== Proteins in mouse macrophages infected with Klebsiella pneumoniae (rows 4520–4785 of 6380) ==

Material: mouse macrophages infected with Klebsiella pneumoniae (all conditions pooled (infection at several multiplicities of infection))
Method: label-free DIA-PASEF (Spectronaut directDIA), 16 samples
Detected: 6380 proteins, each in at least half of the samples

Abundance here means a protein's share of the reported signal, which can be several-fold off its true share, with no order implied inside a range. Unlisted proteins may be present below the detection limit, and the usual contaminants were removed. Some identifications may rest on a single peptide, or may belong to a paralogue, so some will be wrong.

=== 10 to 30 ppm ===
Aasdhppt L-aminoadipate-semialdehyde dehydrogenase-phosphopantetheinyl transferase
Abcg1 ATP-binding cassette sub-family G member 1
Acad12 Acyl-Coenzyme A dehydrogenase family, member 12
Acss1 Acetyl-coenzyme A synthetase 2-like, mitochondrial
Adap1 ArfGAP with dual PH domains 1
Adat3 Probable inactive tRNA-specific adenosine deaminase-like protein 3
Afg1l AFG1-like ATPase
Aif1 Allograft inflammatory factor 1
Aifm2 Ferroptosis suppressor protein 1
Aldoart1 Fructose-bisphosphate aldolase
Alg2 Alpha-1,3/1,6-mannosyltransferase ALG2
Anapc5 Anaphase-promoting complex subunit 5
Ankrd46 Ankyrin repeat domain-containing protein 46
Ap4s1 AP-4 complex subunit sigma-1
Apbb2 Amyloid beta precursor protein binding family B member 2
App Amyloid-beta precursor protein
Arhgap11a Rho GTPase-activating protein 11A
Arid2 AT-rich interactive domain-containing protein 2
Arid3a AT-rich interactive domain-containing protein 3A
Atad2b ATPase family, AAA domain containing 2B
Atg2a Autophagy-related protein 2 homolog A
Atpaf1 ATP synthase mitochondrial F1 complex assembly factor 1
Atrn Attractin
Bend3 BEN domain-containing protein 3
Birc5 Baculoviral IAP repeat-containing protein 5
Bloc1s3 Biogenesis of lysosome-related organelles complex 1 subunit 3
C1qc Complement C1q subcomponent subunit C
C2cd5 C2 domain-containing protein 5
Cab39l Calcium-binding protein 39-like
Casc3 Protein CASC3
Casp2 Caspase-2
Ccnt1 Cyclin-T1
Cd33 Myeloid cell surface antigen CD33
Cd86 T-lymphocyte activation antigen CD86
Cdc45 Cell division control protein 45 homolog
Cdca3 Cell division cycle-associated protein 3
Cdk5rap1 Mitochondrial tRNA methylthiotransferase CDK5RAP1
Cdpf1 Cysteine-rich DPF motif domain-containing protein 1
Chmp1a Charged multivesicular body protein 1a
Chp1 Calcineurin B homologous protein 1
Cic Protein capicua homolog
Cmpk2 UMP-CMP kinase 2, mitochondrial
Cnot9 CCR4-NOT transcription complex subunit 9
Cnpy4 Protein canopy homolog 4
Coil Coilin
Coq6 Ubiquinone biosynthesis monooxygenase COQ6, mitochondrial
Cpt1a Carnitine O-palmitoyltransferase 1, liver isoform
Crtc1 CREB-regulated transcription coactivator 1
Ctsh Pro-cathepsin H
Cyld Ubiquitin carboxyl-terminal hydrolase CYLD
Dctd Deoxycytidylate deaminase
Ddrgk1 DDRGK domain-containing protein 1
Dennd1b DENN domain-containing protein 1B
Dennd4b DENN domain-containing protein 4B
Dido1 Death-inducer obliterator 1
Dlg2 Disks large homolog 2
Dnaja4 DnaJ homolog subfamily A member 4
Dnajb14 DnaJ homolog subfamily B member 14
Dnase1l1 Deoxyribonuclease-1-like 1
Dus1l tRNA-dihydrouridine(16/17) synthase [NAD(P)(+)]-like
Dus2 tRNA-dihydrouridine(20) synthase [NAD(P)+]-like
Egr1 Early growth response protein 1
Erg28 Ergosterol biosynthetic protein 28 homolog
Fam76b Protein FAM76B
Fbxl6 F-box/LRR-repeat protein 6
Fbxo28 F-box only protein 28
Fbxo30 F-box only protein 30
Fbxo4 F-box only protein 4
Fdft1 Squalene synthase
Fibp Acidic fibroblast growth factor intracellular-binding protein
Fkbp1b Peptidyl-prolyl cis-trans isomerase FKBP1B
Fra10ac1 Protein FRA10AC1 homolog
Galt Galactose-1-phosphate uridylyltransferase
Gas2l3 Growth arrest-specific 2 like 3
Gdap2 Ganglioside-induced differentiation-associated protein 2
Glrx2 Glutaredoxin-2, mitochondrial
Gna11 Guanine nucleotide-binding protein subunit alpha-11
Gnptab N-acetylglucosamine-1-phosphotransferase subunits alpha/beta
Gpatch8 G patch domain-containing protein 8
Gpn3 GPN-loop GTPase 3
Gstt2 Glutathione S-transferase theta-2
Hck Tyrosine-protein kinase HCK
Hdac3 Histone deacetylase 3
Hdgfl2 Hepatoma-derived growth factor-related protein 2
Hira Protein HIRA
hupA DNA-binding protein HU-alpha from Klebsiella pneumoniae
Hus1 Checkpoint protein HUS1
Ica1 Islet cell autoantigen 1
Ift27 Intraflagellar transport protein 27 homolog
Ikbke Inhibitor of nuclear factor kappa-B kinase subunit epsilon
IntS13 Integrator complex subunit 13
Ints6 Integrator complex subunit 6
Ints6l Integrator complex subunit 6-like
Irf8 Interferon regulatory factor 8
Jagn1 Protein jagunal homolog 1
Jaml Junctional adhesion molecule-like
Jund Transcription factor JunD
Kmt5c Histone-lysine N-methyltransferase KMT5C
KPN_01010 Protease from Klebsiella pneumoniae
Letmd1 LETM1 domain-containing protein 1
Lias Lipoyl synthase, mitochondrial
Lonp2 Lon protease homolog 2, peroxisomal
Lpp Lipoma-preferred partner homolog
Mafb Transcription factor MafB
Mafk Transcription factor MafK
Map3k1 Mitogen-activated protein kinase kinase kinase 1
Mapk8 Stress-activated protein kinase JNK
Mcat Malonyl-CoA-acyl carrier protein transacylase, mitochondrial
Meaf6 Chromatin modification-related protein MEAF6
Mecr Enoyl-[acyl-carrier-protein] reductase, mitochondrial
Med1 Mediator of RNA polymerase II transcription subunit 1
Med12 Mediator of RNA polymerase II transcription subunit 12
Med14 Mediator of RNA polymerase II transcription subunit 14
Med4 Mediator of RNA polymerase II transcription subunit 4
Mepce 7SK snRNA methylphosphate capping enzyme
Mettl2 tRNA N(3)-cytidine methyltransferase METTL2
Mgme1 Mitochondrial genome maintenance exonuclease 1
Mink1 Misshapen-like kinase 1
Mitf Microphthalmia-associated transcription factor
Mlycd Malonyl-CoA decarboxylase, mitochondrial
Mocs2 Molybdopterin synthase sulfur carrier subunit
Morc2a ATPase MORC2A
Mrm3 rRNA methyltransferase 3, mitochondrial
Mtmr1 Phosphatidylinositol-3-phosphate phosphatase MTMR1
Mtmr9 Myotubularin-related protein 9
Mvk Mevalonate kinase
Naa40 N-alpha-acetyltransferase 40
Ncapg2 Condensin-2 complex subunit G2
Ncaph2 Condensin-2 complex subunit H2
Nelfcd Negative elongation factor D
Nemp1 Nuclear envelope integral membrane protein 1
Nfrkb Nuclear factor related to kappa-B-binding protein
Ngrn Neugrin
Nkrf NF-kappa-B-repressing factor
Nktr NK-tumor recognition protein
Nr4a1 Nuclear receptor subfamily 4 group A member 1
Nrm Nurim
Nsun4 5-cytosine rRNA methyltransferase NSUN4
Nt5dc1 5'-nucleotidase domain-containing protein 1
Nudt14 Uridine diphosphate glucose pyrophosphatase NUDT14
Orc4 Origin recognition complex subunit 4
Osbpl1a Oxysterol-binding protein-related protein 1
P3h1 Prolyl 3-hydroxylase 1
Pax3 Paired box protein Pax-3
Pbxip1 Pre-B-cell leukemia transcription factor-interacting protein 1
Pcgf2/Bmi1 Polycomb group RING finger protein 2
Pcmtd2 Protein-L-isoaspartate O-methyltransferase domain-containing protein 2
Pcnx4 Pecanex-like protein 4
Pdcd7 Programmed cell death protein 7
Pde6d Retinal rod rhodopsin-sensitive cGMP 3',5'-cyclic phosphodiesterase subunit delta
Pex19 Peroxisomal biogenesis factor 19
Phactr4 Phosphatase and actin regulator 4
Phkb Phosphorylase b kinase regulatory subunit beta
Plekhf2 Pleckstrin homology domain-containing family F member 2
Plekhm1 Pleckstrin homology domain-containing family M member 1
Plekho1 Pleckstrin homology domain-containing family O member 1
Plxna1 Plexin-A1
Polr2d DNA-directed RNA polymerase II subunit RPB4
Polr3c DNA-directed RNA polymerase III subunit RPC3
Ppef2 Serine/threonine-protein phosphatase with EF-hands 2
Ppm1h Protein phosphatase 1H
Ppp1r2 Protein phosphatase inhibitor 2
Prag1 Inactive tyrosine-protein kinase PRAG1
Prkab1 5'-AMP-activated protein kinase subunit beta-1
Prkaca cAMP-dependent protein kinase catalytic subunit alpha
Prkci Protein kinase C iota type
Prodh Proline dehydrogenase 1, mitochondrial
Prpf39 Pre-mRNA-processing factor 39
Prune1 Exopolyphosphatase PRUNE1
Psmc3ip Homologous-pairing protein 2 homolog
Pycard PYD and CARD domain containing
Q80WR5 UPF0688 protein C1orf174 homolog
Rab3il1 Guanine nucleotide exchange factor for Rab-3A
Radx RPA-related protein RADX
Rap2c Ras-related protein Rap-2c
Rapgef1 CRK SH3-binding GNRP
Rbck1 RanBP-type and C3HC4-type zinc finger-containing protein 1
Rcbtb2 RCC1 and BTB domain-containing protein 2
Reps2 RalBP1-associated Eps domain-containing protein 2
Rer1 Protein RER1
Rfx5 DNA-binding protein Rfx5
Rgs1 Regulator of G-protein signaling 1
Rhot2 Mitochondrial Rho GTPase 2
Rif1 Telomere-associated protein RIF1
Rimoc1 RAB7A-interacting MON1-CCZ1 complex subunit 1
Ripk2 Receptor-interacting serine/threonine-protein kinase 2
Rmc1 Regulator of MON1-CCZ1 complex
Rnaset2a/Rnaset2b Ribonuclease T2-A
Rnf114 E3 ubiquitin-protein ligase RNF114
rplA Large ribosomal subunit protein uL1 from Klebsiella pneumoniae
rplC Large ribosomal subunit protein uL3 from Klebsiella pneumoniae
rplJ Large ribosomal subunit protein uL10 from Klebsiella pneumoniae
rplX Large ribosomal subunit protein uL24 from Klebsiella pneumoniae
Rrp36 rRNA biogenesis protein RRP36
Rtf2 Replication termination factor 2
Rusf1 RUS family member 1
Rxra Retinoic acid receptor RXR-alpha
Sapcd2 Suppressor APC domain-containing protein 2
Sec14l1 SEC14-like protein 1
Secisbp2 Selenocysteine insertion sequence-binding protein 2
Senp1 Sentrin-specific protease 1
Sergef Secretion-regulating guanine nucleotide exchange factor
Sgk3 Serine/threonine-protein kinase Sgk3
Shoc2 Leucine-rich repeat protein SHOC-2
Sidt2 SID1 transmembrane family member 2
Sirt7 NAD-dependent protein deacetylase sirtuin-7
Slc11a2 Natural resistance-associated macrophage protein 2
Slc16a10 Monocarboxylate transporter 10
Slc26a2 Sulfate transporter
Slc2a6 Solute carrier family 2, facilitated glucose transporter member 6
Smc6 Structural maintenance of chromosomes protein 6
Smyd2 N-lysine methyltransferase SMYD2
Snip1 Smad nuclear-interacting protein 1
Spdl1 Protein Spindly
Sphk2 Sphingosine kinase 2
Stat2 Signal transducer and activator of transcription 2
Stk38l Serine/threonine-protein kinase 38-like
Supt3 SPT3, SAGA and STAGA complex component
Synrg Synergin gamma
Syt11 Synaptotagmin-11
Tada3 Transcriptional adapter 3
Taf6l TAF6-like RNA polymerase II p300/CBP-associated factor-associated factor 65 kDa subunit 6L
Tanc1 Protein TANC1
Tank TRAF family member-associated NF-kappa-B activator
Tap2 Antigen peptide transporter 2
Tars3 Threonine--tRNA ligase 2, cytoplasmic
Tatdn2 TatD DNase domain containing 2
Tbc1d20 TBC1 domain family member 20
Tbc1d24 TBC1 domain family member 24
Tbk1 Serine/threonine-protein kinase TBK1
Tgs1 Trimethylguanosine synthase
Tle5 TLE family member 5
Tmem201 Transmembrane protein 201
Tmx3 Protein disulfide-isomerase TMX3
Tmx4 Thioredoxin-related transmembrane protein 4
Tp53rkb EKC/KEOPS complex subunit Tp53rkb
Trappc1 Trafficking protein particle complex subunit 1
Trappc6a Trafficking protein particle complex subunit 6A
Trip4 Activating signal cointegrator 1
Ttk Dual specificity protein kinase TTK
Tut4 Terminal uridylyltransferase 4
Tut7 Terminal uridylyltransferase 7
Ubac1 Ubiquitin-associated domain-containing protein 1
Ube2f NEDD8-conjugating enzyme UBE2F
Uckl1 Uridine-cytidine kinase-like 1
Unc5b Netrin receptor UNC5B
Use1 Vesicle transport protein USE1
Usp38 Ubiquitin carboxyl-terminal hydrolase 38
Uvrag UV radiation resistance-associated protein
Vps8 Vacuolar protein sorting-associated protein 8 homolog
Wdr33 pre-mRNA 3' end processing protein WDR33
Wdr4 tRNA (guanine-N(7)-)-methyltransferase non-catalytic subunit WDR4
Wdr41 WD repeat-containing protein 41
Wdr7 WD repeat-containing protein 7
Wipi2 WD repeat domain phosphoinositide-interacting protein 2
Xpr1 Solute carrier family 53 member 1
Yju2 Splicing factor YJU2
Ythdc2 3'-5' RNA helicase YTHDC2
Zdhhc3 Palmitoyltransferase ZDHHC3
Zmiz1 Zinc finger MIZ domain-containing protein 1
Znf281 Zinc finger protein 281
Znf385a Zinc finger protein 385A
Znf536 Zinc finger protein 536
Znf771 Zinc finger protein 771
Znf800 Zinc finger protein 800

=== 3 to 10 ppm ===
Limk2 LIM domain kinase 2